## Proteome of mouse bone marrow-derived dendritic cells 16 h after MHV-A59 infection (rows 1–196 of 2550)

Mouse bone marrow cells differentiated with GM-CSF into dendritic cells were infected with mouse hepatitis virus strain A59 at a multiplicity of infection of 1 and harvested 16 hours later. MHV is a mouse betacoronavirus that is used as a safer model for coronaviruses such as SARS-CoV-2. Whole-cell proteins were digested and labelled with medium dimethyl tags for LC-MS/MS.

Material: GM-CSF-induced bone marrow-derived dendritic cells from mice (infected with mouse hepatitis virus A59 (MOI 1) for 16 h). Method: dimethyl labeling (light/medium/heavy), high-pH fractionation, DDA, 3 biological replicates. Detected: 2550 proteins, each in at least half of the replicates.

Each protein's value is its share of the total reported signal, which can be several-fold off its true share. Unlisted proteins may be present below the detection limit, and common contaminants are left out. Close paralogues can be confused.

Actb (Actin, cytoplasmic 1): 48000 ppm; H2bc18/H2bc4/H2bc9/… (Histone H2B type 2-B): 30000 ppm; Vim (Vimentin): 29000 ppm; Msn (Moesin): 14000 ppm; Myh9 (Myosin-9): 13000 ppm; Pkm (Pyruvate kinase PKM): 13000 ppm; Hspa5 (Endoplasmic reticulum chaperone BiP): 13000 ppm; Lyz2 (Lysozyme C-2): 13000 ppm; Eno1 (Alpha-enolase): 12000 ppm; Hspa8 (Heat shock cognate 71 kDa protein): 12000 ppm; Prdx1 (Peroxiredoxin-1): 12000 ppm; Pdia3 (Protein disulfide-isomerase A3): 12000 ppm; Hsp90b1 (Endoplasmin): 11000 ppm; Gapdh (Glyceraldehyde-3-phosphate dehydrogenase): 11000 ppm.
Aldoa (Fructose-bisphosphate aldolase A): 10000 ppm; Atp5f1a (ATP synthase F(1) complex subunit alpha, mitochondrial): 9900 ppm; H4c1 (Histone H4): 9800 ppm; Lgals3 (Galectin-3): 9500 ppm; Atp5f1b (ATP synthase F(1) complex catalytic subunit beta, mitochondrial): 9400 ppm; H1-2 (Histone H1.2): 9200 ppm; Tkt (Transketolase): 9100 ppm; Ppia (Peptidyl-prolyl cis-trans isomerase A): 8300 ppm; P4hb (Protein disulfide-isomerase): 7500 ppm; H3c2/H3c1 (Histone H3.2): 7000 ppm; Slc25a5 (ADP/ATP translocase 2): 6800 ppm; Pgk1 (Phosphoglycerate kinase 1): 6800 ppm; Anxa1 (Annexin A1): 6700 ppm; Calr (Calreticulin): 6400 ppm.
Flna (Filamin-A): 6400 ppm; Lcp1 (Plastin-2): 6300 ppm; Eef1a1 (Elongation factor 1-alpha 1): 5900 ppm; Ctsd (Cathepsin D): 5900 ppm; Anxa2 (Annexin A2): 5800 ppm; Pdia4 (Protein disulfide-isomerase A4): 5600 ppm; Aldh2 (Aldehyde dehydrogenase, mitochondrial): 5300 ppm; Psap (Prosaposin): 5200 ppm; Hsp90ab1 (Heat shock protein HSP 90-beta): 4800 ppm; Pfn1 (Profilin-1): 4700 ppm; Cfl1 (Cofilin-1): 4600 ppm; H2ac12/H2ac15/Hist1h2af/… (Histone H2A type 1-H): 4500 ppm; Taldo1 (Transaldolase): 4100 ppm; Anxa4 (Annexin A4): 4100 ppm.
Ldha (L-lactate dehydrogenase A chain): 3900 ppm; Pgam1 (Phosphoglycerate mutase 1): 3800 ppm; Hspa9 (Stress-70 protein, mitochondrial): 3800 ppm; Eef2 (Elongation factor 2): 3700 ppm; Ywhaz (14-3-3 protein zeta/delta): 3700 ppm; Mdh2 (Malate dehydrogenase, mitochondrial): 3700 ppm; Ctsb (Cathepsin B): 3600 ppm; Fabp5 (Fatty acid-binding protein 5): 3400 ppm; Ctsz (Cathepsin Z): 3300 ppm; Cltc (Clathrin heavy chain 1): 3300 ppm; Itgb2 (Integrin beta-2): 3300 ppm; Pgd (6-phosphogluconate dehydrogenase, decarboxylating): 3200 ppm; Glud1 (Glutamate dehydrogenase 1, mitochondrial): 3100 ppm; Iqgap1 (Ras GTPase-activating-like protein IQGAP1): 3000 ppm.
Hspd1 (60 kDa heat shock protein, mitochondrial): 3000 ppm; Anxa5 (Annexin A5): 3000 ppm; Esyt1 (Extended synaptotagmin-1): 2900 ppm; Capg (Macrophage-capping protein): 2900 ppm; Tln1 (Talin-1): 2900 ppm; Wdr1 (WD repeat-containing protein 1): 2900 ppm; Idh1 (Isocitrate dehydrogenase [NADP] cytoplasmic): 2800 ppm; Pdia6 (Protein disulfide-isomerase A6): 2800 ppm; Tpi1 (Triosephosphate isomerase): 2800 ppm; Ctss (Cathepsin S): 2800 ppm; Rab7a (Ras-related protein Rab-7a): 2700 ppm; Ctsa (Lysosomal protective protein): 2600 ppm; S100a4 (Protein S100-A4): 2600 ppm; Vcp (Transitional endoplasmic reticulum ATPase): 2500 ppm.
Atp6v1a (V-type proton ATPase catalytic subunit A): 2500 ppm; Cap1 (Adenylyl cyclase-associated protein 1): 2500 ppm; H6pd (GDH/6PGL endoplasmic bifunctional protein): 2500 ppm; Anpep (Aminopeptidase N): 2500 ppm; Canx (Calnexin): 2400 ppm; Cotl1 (Coactosin-like protein): 2400 ppm; Aco2 (Aconitate hydratase, mitochondrial): 2400 ppm; Cndp2 (Cytosolic non-specific dipeptidase): 2300 ppm; Prdx5 (Peroxiredoxin-5, mitochondrial): 2300 ppm; Rpl5 (Large ribosomal subunit protein uL18): 2300 ppm; Eif4a1 (Eukaryotic initiation factor 4A-I): 2200 ppm; Myl6 (Myosin light polypeptide 6): 2200 ppm; Cs (Citrate synthase, mitochondrial): 2200 ppm; Rpn1 (Dolichyl-diphosphooligosaccharide--protein glycosyltransferase subunit 1): 2100 ppm.
Rps3a (Small ribosomal subunit protein eS1): 2100 ppm; Tagln2 (Transgelin-2): 2000 ppm; Plec (Plectin): 2000 ppm; Prdx4 (Peroxiredoxin-4): 2000 ppm; Atp1a1 (Sodium/potassium-transporting ATPase subunit alpha-1): 2000 ppm; Ppib (Peptidyl-prolyl cis-trans isomerase B): 1900 ppm; Vdac2 (Non-selective voltage-gated ion channel VDAC2): 1900 ppm; Myof (Myoferlin): 1900 ppm; Gpi (Glucose-6-phosphate isomerase): 1900 ppm; Nme2 (Nucleoside diphosphate kinase B): 1900 ppm; Rab1a (Ras-related protein Rab-1A): 1800 ppm; Slc25a3 (Solute carrier family 25 member 3): 1800 ppm; Atp6v1b2 (V-type proton ATPase subunit B, brain isoform): 1800 ppm; Akr1a1 (Aldo-keto reductase family 1 member A1): 1800 ppm.
Hmgb1 (High mobility group protein B1): 1700 ppm; Hexb (Beta-hexosaminidase subunit beta): 1700 ppm; Gpnmb (Transmembrane glycoprotein NMB): 1700 ppm; Cybb (NADPH oxidase 2): 1700 ppm; Dync1h1 (Cytoplasmic dynein 1 heavy chain 1): 1700 ppm; Rpl6 (Large ribosomal subunit protein eL6): 1700 ppm; Rpl3 (Large ribosomal subunit protein uL3): 1700 ppm; Acaa1a/Acaa1b (3-ketoacyl-CoA thiolase A, peroxisomal): 1600 ppm; Cdc42 (Cell division control protein 42 homolog): 1600 ppm; Actr3 (Actin-related protein 3): 1600 ppm; Sh3bgrl3 (SH3 domain-binding glutamic acid-rich-like protein 3): 1600 ppm; Rpl15 (Large ribosomal subunit protein eL15): 1600 ppm; Uba1 (Ubiquitin-like modifier-activating enzyme 1): 1600 ppm; Cat (Catalase): 1600 ppm.
Gstm1 (Glutathione S-transferase Mu 1): 1600 ppm; Gusb (Beta-glucuronidase): 1600 ppm; Anxa6 (Annexin A6): 1600 ppm; Gsn (Gelsolin): 1600 ppm; Pygl (Glycogen phosphorylase, liver form): 1600 ppm; S100a11 (Protein S100-A11): 1600 ppm; Hnrnpa2b1 (Heterogeneous nuclear ribonucleoproteins A2/B1): 1500 ppm; Cox4i1 (Cytochrome c oxidase subunit 4 isoform 1, mitochondrial): 1500 ppm; G6pdx (Glucose-6-phosphate 1-dehydrogenase X): 1500 ppm; Cox5a (Cytochrome c oxidase subunit 5A, mitochondrial): 1500 ppm; Rpl4 (Large ribosomal subunit protein uL4): 1500 ppm; Cycs (Cytochrome c, somatic): 1500 ppm; Rps2 (Small ribosomal subunit protein uS5): 1500 ppm; Coro1a (Coronin-1A): 1500 ppm.
Tmprss13 (Transmembrane protease serine 13): 1500 ppm; Got2 (Aspartate aminotransferase, mitochondrial): 1400 ppm; Atp5pb (ATP synthase peripheral stalk subunit b, mitochondrial): 1400 ppm; Uqcrc2 (Cytochrome b-c1 complex subunit 2, mitochondrial): 1400 ppm; Gdi2 (Rab GDP dissociation inhibitor beta): 1400 ppm; Itgam (Integrin alpha-M): 1400 ppm; Rpl7 (Large ribosomal subunit protein uL30): 1400 ppm; Rps6 (Small ribosomal subunit protein eS6): 1400 ppm; Atp5pd (ATP synthase peripheral stalk subunit d, mitochondrial): 1400 ppm; Rpl8 (Large ribosomal subunit protein uL2): 1400 ppm; Ass1 (Argininosuccinate synthase): 1400 ppm; Lrpap1 (Alpha-2-macroglobulin receptor-associated protein): 1400 ppm; Rpl7a (Large ribosomal subunit protein eL8): 1400 ppm; Oxct1 (Succinyl-CoA:3-ketoacid coenzyme A transferase 1, mitochondrial): 1400 ppm.
Mtco2 (Cytochrome c oxidase subunit 2): 1300 ppm; Atp5po (ATP synthase peripheral stalk subunit OSCP, mitochondrial): 1300 ppm; Myo15a (Unconventional myosin-XV): 1300 ppm; Tuba1b (Tubulin alpha-1B chain): 1300 ppm; Oas1a (2'-5'-oligoadenylate synthase 1A): 1300 ppm; Gnai2 (Guanine nucleotide-binding protein G(i) subunit alpha-2): 1300 ppm; Prkcd (Protein kinase C delta type): 1300 ppm; Calm3/Calm2/Calm1/… (Calmodulin-3): 1300 ppm; Cox5b (Cytochrome c oxidase subunit 5B, mitochondrial): 1300 ppm; Capzb (F-actin-capping protein subunit beta): 1300 ppm; Arpc1b (Actin-related protein 2/3 complex subunit 1B): 1300 ppm; Rps4x (Small ribosomal subunit protein eS4): 1300 ppm; Rpl13 (Large ribosomal subunit protein eL13): 1300 ppm; Rps19 (Small ribosomal subunit protein eS19): 1300 ppm.
Tpm3 (Tropomyosin alpha-3 chain): 1300 ppm; Rrbp1 (Ribosome-binding protein 1): 1300 ppm; Ywhab (14-3-3 protein beta/alpha): 1300 ppm; Lmna (Prelamin-A/C): 1200 ppm; Rps8 (Small ribosomal subunit protein eS8): 1200 ppm; Atp6v1e1 (V-type proton ATPase subunit E 1): 1200 ppm; Dld (Dihydrolipoyl dehydrogenase, mitochondrial): 1200 ppm; Prdx2 (Peroxiredoxin-2): 1200 ppm; Etfa (Electron transfer flavoprotein subunit alpha, mitochondrial): 1200 ppm; Snd1 (Staphylococcal nuclease domain-containing protein 1): 1200 ppm; Itgax (Integrin alpha-X): 1200 ppm; Lrrc59 (Leucine-rich repeat-containing protein 59): 1200 ppm; H2-D1/H2-L (H-2 class I histocompatibility antigen, D-B alpha chain): 1200 ppm; Lgals1 (Galectin-1): 1200 ppm.
H1-5 (Histone H1.5): 1200 ppm; H2-Ab1 (H-2 class II histocompatibility antigen, A beta chain): 1200 ppm; Arpc2 (Actin-related protein 2/3 complex subunit 2): 1200 ppm; S100a10 (Protein S100-A10): 1200 ppm; Hsp90aa1 (Heat shock protein HSP 90-alpha): 1200 ppm; Actr2 (Actin-related protein 2): 1200 ppm; Rpl11 (Large ribosomal subunit protein uL5): 1200 ppm; Sod2 (Superoxide dismutase [Mn], mitochondrial): 1100 ppm; Rpl14 (Large ribosomal subunit protein eL14): 1100 ppm; Erp29 (Endoplasmic reticulum resident protein 29): 1100 ppm; Atp5if1 (ATPase inhibitor, mitochondrial): 1100 ppm; Hspe1 (10 kDa heat shock protein, mitochondrial): 1100 ppm; Vdac1 (Non-selective voltage-gated ion channel VDAC1): 1100 ppm; Rpl10a (Large ribosomal subunit protein uL1): 1100 ppm.
Phb1 (Prohibitin 1): 1100 ppm; Hyou1 (Hypoxia up-regulated protein 1): 1100 ppm; Atp5f1c (ATP synthase F(1) complex subunit gamma, mitochondrial): 1100 ppm; Cox6c (Cytochrome c oxidase subunit 6C): 1100 ppm; Lamp1 (Lysosome-associated membrane glycoprotein 1): 1100 ppm; Rhoa (Transforming protein RhoA): 1100 ppm; Actn4 (Alpha-actinin-4): 1100 ppm; Rps18 (Small ribosomal subunit protein uS13): 1100 ppm; Dpysl2 (Dihydropyrimidinase-related protein 2): 1100 ppm; Rack1 (Small ribosomal subunit protein RACK1): 1100 ppm; Hadha (Trifunctional enzyme subunit alpha, mitochondrial): 1000 ppm; Acod1 (Cis-aconitate decarboxylase): 1000 ppm; Mdh1 (Malate dehydrogenase, cytoplasmic): 1000 ppm; Hmgb2 (High mobility group protein B2): 1000 ppm.

The most abundant proteins are cytoskeletal and glycolytic proteins, histones, and endoplasmic reticulum chaperones such as BiP, endoplasmin and protein disulfide-isomerases, together with lysosomal cathepsins and lysozyme.